## Proteins co-purifying with GFP-tagged parvovirus H-1 NS1 T585E in human Hep3B hepatoma cells

NS1 is the multifunctional nonstructural protein of the rodent parvovirus H-1. It drives viral DNA replication and is selectively toxic to human cancer cells. T585E replaces threonine 585 with glutamate, which mimics a phosphorylated residue, and the study found this variant more cytotoxic than wild-type NS1 in Hep3B hepatocellular carcinoma cells. Cells expressing GFP-tagged NS1 T585E were lysed, the fusion protein was captured with anti-GFP beads, and the co-purifying proteins were compared with pull-downs from cells expressing GFP alone.

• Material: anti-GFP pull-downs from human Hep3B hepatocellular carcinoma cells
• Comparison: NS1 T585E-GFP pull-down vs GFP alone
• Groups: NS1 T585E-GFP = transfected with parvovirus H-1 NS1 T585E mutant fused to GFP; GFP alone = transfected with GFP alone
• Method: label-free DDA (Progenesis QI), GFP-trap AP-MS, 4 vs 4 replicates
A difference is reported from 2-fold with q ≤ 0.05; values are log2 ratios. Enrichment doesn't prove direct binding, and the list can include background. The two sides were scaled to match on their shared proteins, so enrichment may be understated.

Of 441 proteins tested, 66 were enriched.

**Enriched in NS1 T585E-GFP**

| symbol | description | log2 fold change | consistent replicates |
| --- | --- | --- | --- |
| RFC5 | Replication factor C subunit 5 | +9.2 | 4/4 |
| RFC3 | Replication factor C subunit 3 | +8.7 | 4/4 |
| RFC2 | Replication factor C subunit 2 | +7.7 | 4/4 |
| EIF3A | Eukaryotic translation initiation factor 3 subunit A | +7.2 | 4/4 |
| THOC1 | THO complex subunit 1 | +6.9 | 4/4 |
| THOC6 | THO complex subunit 6 | +6.7 | 4/4 |
| PGAM5 | Serine/threonine-protein phosphatase PGAM5, mitochondrial | +6.4 | 4/4 |
| ERH | Enhancer of rudimentary homolog | +6.0 | 4/4 |
| RPL11 | Large ribosomal subunit protein uL5 | +5.9 | 4/4 |
| RFC1 | Replication factor C subunit 1 | +5.5 | 4/4 |
| SRSF1 | Serine/arginine-rich splicing factor 1 | +5.2 | 4/4 |
| SRSF6 | Serine/arginine-rich splicing factor 6 | +4.8 | 4/4 |
| RNPS1 | RNA-binding protein with serine-rich domain 1 | +4.8 | 4/4 |
| SRSF10 | Serine/arginine-rich splicing factor 10 | +4.5 | 4/4 |
| RFC4 | Replication factor C subunit 4 | +4.4 | 4/4 |
| SRSF5 | Serine/arginine-rich splicing factor 5 | +4.1 | 4/4 |
| THOC5 | THO complex subunit 5 | +4.1 | 4/4 |
| SRSF7 | Serine/arginine-rich splicing factor 7 | +3.4 | 4/4 |
| GNAI2 | Guanine nucleotide-binding protein G(i) subunit alpha-2 | +3.4 | 4/4 |
| TRA2B | Transformer-2 protein homolog beta | +3.3 | 4/4 |
| ATP5F1D | ATP synthase F(1) complex subunit delta, mitochondrial | +3.3 | 4/4 |
| THOC2 | THO complex subunit 2 | +3.2 | 4/4 |
| PABPC1 | Polyadenylate-binding protein 1 | +3.1 | 4/4 |
| PABPN1 | Polyadenylate-binding protein 2 | +3.0 | 4/4 |
| HSPB1 | Heat shock protein beta-1 | +2.9 | 4/4 |
| AP3B1 | AP-3 complex subunit beta-1 | +2.8 | 4/4 |
| SRSF3 | Serine/arginine-rich splicing factor 3 | +2.6 | 4/4 |
| HSPA8 | Heat shock cognate 71 kDa protein | +2.5 | 4/4 |
| XRCC6 | X-ray repair cross-complementing protein 6 | +2.5 | 4/4 |
| IMMT | MICOS complex subunit MIC60 | +2.4 | 4/4 |
| ACIN1 | Apoptotic chromatin condensation inducer in the nucleus | +2.3 | 4/4 |
| HSPA6 | Heat shock 70 kDa protein 6 | +2.3 | 4/4 |
| FASN | Fatty acid synthase | +2.2 | 4/4 |
| GLUD1 | Glutamate dehydrogenase 1, mitochondrial | +2.2 | 4/4 |
| SRRM2 | Serine/arginine repetitive matrix protein 2 | +2.0 | 4/4 |
| CDK11B | Cyclin-dependent kinase 11B | +1.9 | 4/4 |
| HSPA1L | Heat shock 70 kDa protein 1-like | +1.8 | 4/4 |
| TTLL12 | Tubulin--tyrosine ligase-like protein 12 | +1.8 | 4/4 |
| RUVBL1 | RuvB-like 1 | +1.8 | 4/4 |
| SAP30BP | SAP30-binding protein | +1.8 | 4/4 |
| HSPA1A | Heat shock 70 kDa protein 1A | +1.8 | 4/4 |
| RBMX | RNA-binding motif protein, X chromosome | +1.7 | 4/4 |
| DNAH6 | Dynein axonemal heavy chain 6 | +1.7 | 4/4 |
| HNRNPC | Heterogeneous nuclear ribonucleoproteins C1/C2 | +1.7 | 4/4 |
| RPS27A | Ubiquitin-ribosomal protein eS31 fusion protein | +1.6 | 4/4 |
| THRAP3 | Thyroid hormone receptor-associated protein 3 | +1.6 | 4/4 |
| DDX39A | ATP-dependent RNA helicase DDX39A | +1.6 | 4/4 |
| ARID1B | AT-rich interactive domain-containing protein 1B | +1.5 | 4/4 |
| POTEF | POTE ankyrin domain family member F | +1.4 | 4/4 |
| ZSWIM8 | Zinc finger SWIM domain-containing protein 8 | +1.4 | 4/4 |
| RPL7 | Large ribosomal subunit protein uL30 | +1.4 | 4/4 |
| ALYREF | THO complex subunit 4 | +1.3 | 4/4 |
| CSE1L | Exportin-2 | +1.3 | 4/4 |
| U2AF1L5 | Splicing factor U2AF 35 kDa subunit-like protein | +1.3 | 4/4 |
| ATAD3A | ATPase family AAA domain-containing protein 3A | +1.3 | 4/4 |
| H4C1 | Histone H4 | +1.3 | 4/4 |
| RUVBL2 | RuvB-like 2 | +1.2 | 4/4 |
| PRDX2 | Peroxiredoxin-2 | +1.2 | 4/4 |
| BANF1 | Barrier-to-autointegration factor | +1.1 | 4/4 |
| HSPA9 | Stress-70 protein, mitochondrial | +1.1 | 4/4 |
| PRDX1 | Peroxiredoxin-1 | +1.1 | 4/4 |
| KIF5C | Kinesin heavy chain isoform 5C | +1.1 | 4/4 |
| HNRNPU | Heterogeneous nuclear ribonucleoprotein U | +1.1 | 4/4 |
| ACTB | Actin, cytoplasmic 1 | +1.0 | 4/4 |
| LAMP1 | Lysosome-associated membrane glycoprotein 1 | +1.0 | 4/4 |

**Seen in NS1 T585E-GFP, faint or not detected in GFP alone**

| gene | description | replicates detected |
| --- | --- | --- |
| PRIM2 | DNA primase large subunit | 4/4 |

Three multi-subunit assemblies stand out: all five replication factor C subunits (RFC1–RFC5), which load the PCNA clamp for DNA synthesis; the THO/TREX mRNA export complex (THOC1, THOC2, THOC5, THOC6); and a set of SR splicing factors (SRSF1, SRSF3, SRSF5, SRSF6, SRSF7, SRSF10, TRA2B). A pull-down captures both direct and indirect partners, and RNA-binding proteins can co-purify through bridging nucleic acid. NS1 and GFP are not counted because only human sequences were searched.